# HILIC negative-mode profile of sugars and organic acids in adult human blood plasma from a living kidney donor outcomes study

Plasma from adults in a long-term outcomes study of living kidney donors was analysed by hydrophilic interaction chromatography coupled to negative-ion MS/MS. This method retains very polar molecules such as sugars, sugar alcohols and small organic acids. The broader goal was to find plasma metabolites related to measured glomerular filtration rate.

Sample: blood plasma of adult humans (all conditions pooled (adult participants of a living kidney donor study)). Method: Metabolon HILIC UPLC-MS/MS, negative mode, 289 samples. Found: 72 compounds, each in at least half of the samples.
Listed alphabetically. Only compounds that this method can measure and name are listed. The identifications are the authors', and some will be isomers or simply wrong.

2,3-Dihydroxybutyric acid; 2,3-Dihydroxyisovaleric acid: found in 280 of 289; 2-Hydroxy-4-(methylthio)butanoic acid; 2-Hydroxybutyric acid or 2-Hydroxyisobutyric acid; 2-Hydroxyglutaric acid; 2-Hydroxyheptanoic acid (tentative): found in 278 of 289; 2-Hydroxyphenylacetic acid: found in 245 of 289; 2-Keto-3-deoxygluconic acid; 2-O-Methylascorbic acid; 2-Oxobutyric acid: found in 282 of 289; 2-Oxoglutaric acid; 3,4-Dihydroxybutyric acid; 3-Hydroxy-3-methylglutaric acid; 3-Hydroxyadipic acid (tentative): found in 279 of 289; 3-Hydroxybutyric acid; 3-Hydroxyisobutyric acid: found in 286 of 289; 3-Methyladipic acid: found in 190 of 289; 3-Methylglutaconic acid; 5-Acetylamino-6-amino-3-methyluracil: found in 265 of 289; 5-Acetylamino-6-formylamino-3-methyluracil: found in 220 of 289; Allantoin; alpha-Ketoglutaramate (tentative); Arabitol or Xylitol; Arabonic acid or Xylonic acid; Ascorbic acid 2-sulfate; Ascorbic acid 3-sulfate (tentative); Citraconic acid or Glutaconic acid: found in 286 of 289; Decadienedioic acid: found in 283 of 289.
Dihydrocaffeic acid sulfate: found in 205 of 289; Dihydroorotic acid: found in 281 of 289; Erythritol: found in 274 of 289; Erythronic acid (tentative); Ethylmalonic acid; FA 7:1;DC (tentative): found in 286 of 289; Fructose; Fumaric acid; Galactonic acid: found in 170 of 289; Gluconic acid; Glucose; Glucuronic acid; Glutaric acid; Glyceric acid; Gulonic acid (tentative): found in 286 of 289; Hydantoin-5-propionic acid: found in 208 of 289; Lactic acid; Maleic acid; Maltose: found in 168 of 289; Mannitol or Sorbitol; Mannonic acid (tentative); Mannose; Methylmalonic acid; Methylsuccinic acid; myo-Inositol; N-Acetylaspartic acid; N-Acetylglutamine: found in 246 of 289; N-Acetylserine.
N-Formylanthranilic acid: found in 282 of 289; Orotic acid; Orotidine: found in 281 of 289; Pentonic acid (tentative): found in 232 of 289; Perfluorooctanesulfonic acid; Pimelic acid: found in 212 of 289; Pyruvic acid; Quinic acid: found in 222 of 289; Quinolinic acid: found in 285 of 289; Ribitol: found in 153 of 289; Ribonic acid: found in 282 of 289; Suberic acid: found in 245 of 289; Succinic acid; Succinoyltaurine: found in 148 of 289; Threonic acid; Xanthine.

No abundance order is implied. The list covers central carbon metabolism (glucose, lactate, pyruvate, citric acid cycle intermediates such as succinate, fumarate and 2-oxoglutarate), the ketone body 3-hydroxybutyrate and a range of sugar alcohols and sugar acids. It also includes purine catabolites (xanthine, allantoin), caffeine-derived uracils and the environmental contaminant perfluorooctanesulfonic acid.